== GSTM4 Glutathione transferase, Bos taurus ==

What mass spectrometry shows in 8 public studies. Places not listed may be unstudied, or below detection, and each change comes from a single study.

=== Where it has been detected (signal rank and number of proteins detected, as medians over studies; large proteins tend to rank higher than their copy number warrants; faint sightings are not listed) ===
vitreous humor — no. 320 of 1200 (1 study)
testis — no. 710 of 4400 (1 study)
submandibular gland — no. 650 of 3100 (1 study)
skeletal muscle — no. 490 of 940 (1 study)
anterior pituitary — no. 1100 of 3800 (1 study)
sperm — no. 1300 of 2500 (1 study)

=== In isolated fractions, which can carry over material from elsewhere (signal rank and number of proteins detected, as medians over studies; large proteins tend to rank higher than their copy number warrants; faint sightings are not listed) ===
lens cortex, soluble fraction — no. 76 of 710 (1 study)
lens cortex, insoluble fraction — no. 130 of 1200 (1 study)
rod outer segments, membranes — no. 770 of 2900 (1 study)

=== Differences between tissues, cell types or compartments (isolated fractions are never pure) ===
insoluble fraction of lens cortex fiber cells from bovine lenses | outer cortex region 2 vs inner cortex | 1.9× lower (n=4)